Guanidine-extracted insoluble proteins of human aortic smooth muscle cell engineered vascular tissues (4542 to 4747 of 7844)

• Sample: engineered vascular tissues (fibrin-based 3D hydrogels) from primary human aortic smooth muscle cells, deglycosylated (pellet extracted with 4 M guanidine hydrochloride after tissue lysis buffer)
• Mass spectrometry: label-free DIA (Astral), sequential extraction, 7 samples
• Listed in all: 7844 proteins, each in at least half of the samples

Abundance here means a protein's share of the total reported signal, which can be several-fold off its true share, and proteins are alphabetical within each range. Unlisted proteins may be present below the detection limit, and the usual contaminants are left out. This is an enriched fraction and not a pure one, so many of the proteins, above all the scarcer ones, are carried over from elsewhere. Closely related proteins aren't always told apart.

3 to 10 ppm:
• ACD (Adrenocortical dysplasia protein homolog)	known location: nucleus and chromosome
• ADAMTS12 (A disintegrin and metalloproteinase with thrombospondin motifs 12)	known location: secreted and extracellular space
• AGAP1 (Arf-GAP with GTPase, ANK repeat and PH domain-containing protein 1)	known location: cytoplasm
• ALDOC (Fructose-bisphosphate aldolase C)
• ANAPC4 (Anaphase-promoting complex subunit 4)	known location: nucleus
• APLF (Aprataxin and PNK-like factor)	known location: nucleus and chromosome
• ARSA (Arylsulfatase A)	known location: endoplasmic reticulum and lysosome
• ASB1 (Ankyrin repeat and SOCS box protein 1)	known location: cytoplasm
• ATP7A (Copper-transporting ATPase 1)	known location: Golgi and cell membrane
• ATP9B (Probable phospholipid-transporting ATPase IIB)	known location: Golgi
• ATPAF2 (ATP synthase mitochondrial F1 complex assembly factor 2)	known location: mitochondrion
• AZGP1 (Zinc-alpha-2-glycoprotein)	known location: secreted
• BBS2 (BBSome complex member BBS2)	known location: cell projection and cilium membrane
• BDH1 (D-beta-hydroxybutyrate dehydrogenase, mitochondrial)	known location: mitochondrion
• BRMS1L (Breast cancer metastasis-suppressor 1-like protein)	known location: nucleus
• C19orf25 (UPF0449 protein C19orf25)
• C1QTNF6 (Complement C1q tumor necrosis factor-related protein 6)	known location: secreted
• CAB39 (Calcium-binding protein 39)	known location: cytoplasm
• CACTIN (Splicing factor Cactin)	known location: nucleus and cytoplasm
• CAPN7 (Calpain-7)	known location: nucleus
• CARMIL1 (F-actin-uncapping protein LRRC16A)	known location: cytoplasm and cytoskeleton
• CASTOR2 (Cytosolic arginine sensor for mTORC1 subunit 2)	known location: cytoplasm and cytosol
• CBLB (E3 ubiquitin-protein ligase CBL-B)	known location: cytoplasm
• CCNK (Cyclin-K)	known location: nucleus
• CD276 (CD276 antigen)	known location: membrane
• CDC123 (Translation initiation factor eIF2 assembly protein)	known location: cytoplasm
• CDH2 (Cadherin-2)	known location: cell membrane and sarcolemma
• CDK17 (Cyclin-dependent kinase 17)
• CDK7 (Cyclin-dependent kinase 7)	known location: nucleus and cytoplasm
• CDS2 (Phosphatidate cytidylyltransferase 2)	known location: endoplasmic reticulum
• CEP170B (Centrosomal protein of 170 kDa protein B)	known location: cytoplasm and cytoskeleton
• CFAP410 (Cilia- and flagella-associated protein 410)	known location: mitochondrion and cytoplasm
• CLASP2 (CLIP-associating protein 2)	known location: cytoplasm and cytoskeleton
• CLCC1 (Chloride channel CLIC-like protein 1)	known location: endoplasmic reticulum
• CLGN (Calmegin)	known location: endoplasmic reticulum
• CMTM6 (CKLF-like MARVEL transmembrane domain-containing protein 6)	known location: cell membrane and early endosome membrane
• COG4 (Conserved oligomeric Golgi complex subunit 4)	known location: cytoplasm and cytosol
• COL7A1 (Collagen alpha-1(VII) chain)	known location: secreted and extracellular space
• COMMD10 (COMM domain-containing protein 10)	known location: cytoplasm and nucleus
• CPNE7 (Copine-7)	known location: cytoplasm and nucleus
• CRADD (Death domain-containing protein CRADD)	known location: cytoplasm and nucleus
• CSTF2T (Cleavage stimulation factor subunit 2 tau variant)	known location: nucleus
• CTDNEP1 (CTD nuclear envelope phosphatase 1)	known location: endoplasmic reticulum and nucleus
• CTDP1 (RNA polymerase II subunit A C-terminal domain phosphatase)	known location: nucleus and cytoplasm
• CTPS2 (CTP synthase 2)
• CYB5B (Cytochrome b5 type B)	known location: mitochondrion
• CYP4V2 (Cytochrome P450 4V2)	known location: endoplasmic reticulum
• DDX60 (Probable ATP-dependent RNA helicase DDX60)	known location: cytoplasm
• DEPDC5 (GATOR1 complex protein DEPDC5)	known location: lysosome and cytoplasm
• DERA (Deoxyribose-phosphate aldolase)	known location: cytoplasm and cytoplasmic granule
• DHX33 (ATP-dependent RNA helicase DHX33)	known location: nucleus and nucleolus
• DKK1 (Dickkopf-related protein 1)	known location: secreted
• DLG3 (Disks large homolog 3)
• DPY19L1 (Protein C-mannosyl-transferase DPY19L1)	known location: endoplasmic reticulum
• DYRK1A (Dual specificity tyrosine-phosphorylation-regulated kinase 1A)	known location: nucleus
• EDF1 (Endothelial differentiation-related factor 1)	known location: cytoplasm and nucleus
• EIF4E2 (Eukaryotic translation initiation factor 4E type 2)	known location: cytoplasm and p-body
• EMC9 (ER membrane protein complex subunit 9)	known location: endoplasmic reticulum
• EVI5 (Ecotropic viral integration site 5 protein homolog)	known location: nucleus and cytoplasm
• FAM20C (Extracellular serine/threonine protein kinase FAM20C)	known location: Golgi and secreted
• FBXO11 (F-box only protein 11)	known location: nucleus and chromosome
• FBXO30 (F-box only protein 30)
• FBXO4 (F-box only protein 4)	known location: cytoplasm
• FCHO2 (F-BAR domain only protein 2)	known location: membrane and clathrin-coated pit
• FCHSD1 (F-BAR and double SH3 domains protein 1)	known location: cytoplasm and perikaryon
• FER (Tyrosine-protein kinase Fer)	known location: cytoplasm and cytoskeleton
• FKBP7 (Peptidyl-prolyl cis-trans isomerase FKBP7)	known location: endoplasmic reticulum
• GALNT11 (Polypeptide N-acetylgalactosaminyltransferase 11)	known location: Golgi
• GATA6 (Transcription factor GATA-6)	known location: nucleus
• GLRX5 (Glutaredoxin-related protein 5, mitochondrial)	known location: mitochondrion
• GNAI1 (Guanine nucleotide-binding protein G(i) subunit alpha-1)	known location: nucleus and cytoplasm
• GSTT1 (Glutathione S-transferase theta-1)	known location: cytoplasm
• GTF2A2 (Transcription initiation factor IIA subunit 2)	known location: nucleus
• HACL1 (2-hydroxyacyl-CoA lyase 1)	known location: peroxisome
• HIKESHI (Protein Hikeshi)	known location: cytoplasm and cytosol
• HIP1 (Huntingtin-interacting protein 1)	known location: cytoplasm and nucleus
• HMOX2 (Heme oxygenase 2)	known location: microsome membrane and endoplasmic reticulum
• HPS3 (BLOC-2 complex member HPS3)	known location: cytoplasm and cytosol
• IFIT2 (Interferon-induced protein with tetratricopeptide repeats 2)	known location: cytoplasm and endoplasmic reticulum
• IGBP1 (Immunoglobulin-binding protein 1)	known location: cytoplasm
• IL1RN (Interleukin-1 receptor antagonist protein)	known location: secreted and cytoplasm
• INTS3 (Integrator complex subunit 3)	known location: nucleus and cytoplasm
• IRF9 (Interferon regulatory factor 9)	known location: cytoplasm and nucleus
• ITPRIPL2 (Inositol 1,4,5-trisphosphate receptor-interacting protein-like 2)	known location: membrane
• IWS1 (Protein IWS1 homolog)	known location: nucleus
• JCAD (Junctional cadherin 5-associated protein)	known location: cell junction and adherens junction
• JPT2 (Jupiter microtubule associated homolog 2)	known location: cytoplasm and nucleus
• KAT7 (Histone acetyltransferase KAT7)	known location: nucleus and chromosome
• KATNA1 (Katanin p60 ATPase-containing subunit A1)	known location: cytoplasm and midbody
• KATNB1 (Katanin p80 WD40 repeat-containing subunit B1)	known location: cytoplasm and cytoskeleton
• KDM5A (Lysine-specific demethylase 5A)	known location: nucleus and nucleolus
• KGD4 (Alpha-ketoglutarate dehydrogenase component 4)	known location: mitochondrion
• KLC2 (Kinesin light chain 2)	known location: cytoplasm and cytoskeleton
• LAMP2 (Lysosome-associated membrane glycoprotein 2)	known location: lysosome and endosome membrane
• LIG4 (DNA ligase 4)	known location: nucleus
• LIX1L (LIX1-like protein)
• LURAP1L (Leucine rich adaptor protein 1-like)
• MAFG (Transcription factor MafG)	known location: nucleus
• MAN2B1 (Lysosomal alpha-mannosidase)	known location: lysosome
• MAN2C1 (Alpha-mannosidase 2C1)	known location: cytoplasm
• MAP3K7 (Mitogen-activated protein kinase kinase kinase 7)	known location: cytoplasm and cell membrane
• MAP4K3 (Mitogen-activated protein kinase kinase kinase kinase 3)
• MAPK8 (Mitogen-activated protein kinase 8)	known location: cytoplasm and nucleus
• METTL2B (tRNA N(3)-cytidine methyltransferase METTL2B)	known location: cytoplasm
• METTL3 (N(6)-adenosine-methyltransferase catalytic subunit METTL3)	known location: nucleus and cytoplasm
• MLPH (Melanophilin)	known location: cytoplasm
• MOB2 (MOB kinase activator 2)	known location: nucleus and cytoplasm
• MON1B (Vacuolar fusion protein MON1 homolog B)
• MSMO1 (Methylsterol monooxygenase 1)	known location: endoplasmic reticulum
• MTCL1 (Microtubule cross-linking factor 1)	known location: lateral cell membrane and apical cell membrane
• MTMR14 (Phosphatidylinositol-3,5-bisphosphate 3-phosphatase MTMR14)	known location: cytoplasm
• NDC1 (Nucleoporin NDC1)	known location: nucleus and nuclear pore complex
• NDUFAF1 (Complex I intermediate-associated protein 30, mitochondrial)	known location: mitochondrion
• NELFCD (Negative elongation factor C/D)	known location: nucleus
• NF1 (Neurofibromin)	known location: nucleus and nucleolus
• NFIA (Nuclear factor 1 A-type)	known location: nucleus
• NFKBIB (NF-kappa-B inhibitor beta)	known location: cytoplasm and nucleus
• NLRX1 (NLR family member X1)	known location: mitochondrion
• NME3 (Nucleoside diphosphate kinase 3)	known location: mitochondrion and cytoplasm
• NOP9 (Nucleolar protein 9)
• NPC2 (NPC intracellular cholesterol transporter 2)	known location: secreted and endoplasmic reticulum
• NR4A3 (Nuclear receptor subfamily 4 group A member 3)	known location: nucleus
• NRBP1 (Nuclear receptor-binding protein)	known location: cytoplasm and cell cortex
• NSMCE2 (E3 SUMO-protein ligase NSE2)	known location: nucleus and chromosome
• NTAN1 (Protein N-terminal asparagine amidohydrolase)	known location: cytoplasm
• PAWR (PRKC apoptosis WT1 regulator protein)	known location: cytoplasm and nucleus
• PAXX (Protein PAXX)	known location: nucleus and chromosome
• PBXIP1 (Pre-B-cell leukemia transcription factor-interacting protein 1)	known location: cytoplasm and cytoskeleton
• PDAP1 (28 kDa heat- and acid-stable phosphoprotein)
• PDCL (Phosducin-like protein)	known location: cell projection and cilium
• PHF14 (PHD finger protein 14)	known location: nucleus and chromosome
• PHKA1 (Phosphorylase b kinase regulatory subunit alpha, skeletal muscle isoform)	known location: cell membrane
• PLAUR (Urokinase plasminogen activator surface receptor)	known location: cell membrane and cell projection
• PLEKHA4 (Pleckstrin homology domain-containing family A member 4)	known location: cytoplasm and membrane
• PNO1 (RNA-binding protein PNO1)	known location: nucleus and nucleolus
• POLR2L (DNA-directed RNA polymerases I, II, and III subunit RPABC5)	known location: nucleus and nucleolus
• POMGNT1 (Protein O-linked-mannose beta-1,2-N-acetylglucosaminyltransferase 1)	known location: Golgi
• PPIL2 (RING-type E3 ubiquitin-protein ligase PPIL2)	known location: nucleus
• PPP2R5E (Serine/threonine-protein phosphatase 2A 56 kDa regulatory subunit epsilon isoform)	known location: cytoplasm
• PPP3CC (Serine/threonine-protein phosphatase 2B catalytic subunit gamma isoform)	known location: mitochondrion
• PPP6R2 (Serine/threonine-protein phosphatase 6 regulatory subunit 2)	known location: cytoplasm
• PRKAB2 (5'-AMP-activated protein kinase subunit beta-2)
• PROS1 (Vitamin K-dependent protein S)	known location: secreted
• PSMB4 (Proteasome subunit beta type-4)	known location: cytoplasm and nucleus
• PTS (6-pyruvoyl tetrahydrobiopterin synthase)
• RAB20 (Ras-related protein Rab-20)	known location: Golgi and cytoplasmic vesicle
• RANBP10 (Ran-binding protein 10)	known location: cytoplasm and cytosol
• RBMX2 (RNA-binding motif protein, X-linked 2)	known location: nucleus
• RDH13 (Retinol dehydrogenase 13)	known location: mitochondrion
• REL (Proto-oncogene c-Rel)	known location: nucleus
• RIT1 (GTP-binding protein Rit1)	known location: cell membrane
• RNF25 (E3 ubiquitin-protein ligase RNF25)	known location: cytoplasm
• RPP25 (Ribonuclease P protein subunit p25)	known location: nucleus and nucleolus
• RRAD (GTP-binding protein RAD)	known location: cell membrane
• RSF1 (Remodeling and spacing factor 1)	known location: nucleus
• RWDD4 (RWD domain-containing protein 4)
• SBF2 (Myotubularin-related protein 13)	known location: cytoplasm and perinuclear region
• SCAMP2 (Secretory carrier-associated membrane protein 2)	known location: Golgi and recycling endosome membrane
• SCARA3 (Scavenger receptor class A member 3)	known location: endoplasmic reticulum and Golgi
• SGSH (N-sulphoglucosamine sulphohydrolase)	known location: lysosome
• SLC25A15 (Mitochondrial ornithine transporter 1)	known location: mitochondrion
• SLC2A6 (Solute carrier family 2, facilitated glucose transporter member 6)	known location: lysosome
• SMARCD1 (SWI/SNF-related matrix-associated actin-dependent regulator of chromatin subfamily D member 1)	known location: nucleus
• SMTN (Smoothelin)	known location: cytoplasm and cytoskeleton
• SNRPB2 (U2 small nuclear ribonucleoprotein B'')	known location: nucleus
• SNX21 (Sorting nexin-21)	known location: cytoplasmic vesicle membrane and early endosome membrane
• SNX33 (Sorting nexin-33)	known location: cytoplasm and cytosol
• SPIRE1 (Protein spire homolog 1)	known location: cytoplasm and cytoskeleton
• SPTLC2 (Serine palmitoyltransferase 2)	known location: endoplasmic reticulum
• SSR3 (Translocon-associated protein subunit gamma)	known location: endoplasmic reticulum
• STX7 (Syntaxin-7)	known location: early endosome membrane
• STXBP2 (Syntaxin-binding protein 2)
• TCEA1 (Transcription elongation factor A protein 1)	known location: nucleus
• TENT2 (Poly(A) RNA polymerase GLD2)	known location: cytoplasm and nucleus
• TFCP2 (Alpha-globin transcription factor CP2)	known location: nucleus
• TMEM132A (Transmembrane protein 132A)	known location: Golgi and endoplasmic reticulum
• TMEM237 (Transmembrane protein 237)	known location: membrane and cell projection
• TMEM259 (Membralin)	known location: endoplasmic reticulum
• TMEM63B (Mechanosensitive cation channel TMEM63B)	known location: cell membrane and endoplasmic reticulum
• TNPO3 (Transportin-3)	known location: nucleus and cytoplasm
• TOE1 (Target of EGR1 protein 1)	known location: nucleus and nucleolus
• TPRKB (EKC/KEOPS complex subunit TPRKB)	known location: cytoplasm and cytosol
• TRIM5 (Tripartite motif-containing protein 5)	known location: cytoplasm and nucleus
• TRIP10 (Cdc42-interacting protein 4)	known location: cytoplasm and cytoskeleton
• TRIP13 (Pachytene checkpoint protein 2 homolog)
• TRMT6 (tRNA (adenine(58)-N(1))-methyltransferase non-catalytic subunit TRM6)	known location: nucleus
• TSC2 (Tuberin)	known location: lysosome and cytoplasm
• TTC13 (Tetratricopeptide repeat protein 13)
• TTL (Tubulin--tyrosine ligase)
• UEVLD (Ubiquitin-conjugating enzyme E2 variant 3)
• UNK (RING finger protein unkempt homolog)	known location: cytoplasm
• UROD (Uroporphyrinogen decarboxylase)	known location: cytoplasm and cytosol
• USP11 (Ubiquitin carboxyl-terminal hydrolase 11)	known location: nucleus and cytoplasm
• UVRAG (UV radiation resistance-associated gene protein)	known location: late endosome and lysosome
• VASN (Vasorin)	known location: membrane and secreted
• VIPAS39 (Spermatogenesis-defective protein 39 homolog)	known location: cytoplasm and cytoplasmic vesicle
• VRK1 (Serine/threonine-protein kinase VRK1)	known location: nucleus and cytoplasm
• WDR35 (WD repeat-containing protein 35)	known location: cytoplasm and cytoskeleton
• WDR73 (Integrator complex assembly factor WDR73)	known location: cytoplasm and cytoskeleton
• ZFX (Zinc finger X-chromosomal protein)	known location: nucleus
• ZFYVE21 (Zinc finger FYVE domain-containing protein 21)	known location: cell junction and focal adhesion
• ZNF460 (Zinc finger protein 460)	known location: nucleus
• ZNF579 (Zinc finger protein 579)	known location: nucleus
• ZNF598 (E3 ubiquitin-protein ligase ZNF598)	known location: cytoplasm and cytosol
• ZNF629 (Zinc finger protein 629)	known location: nucleus
• ZPR1 (Zinc finger protein ZPR1)	known location: nucleus and nucleolus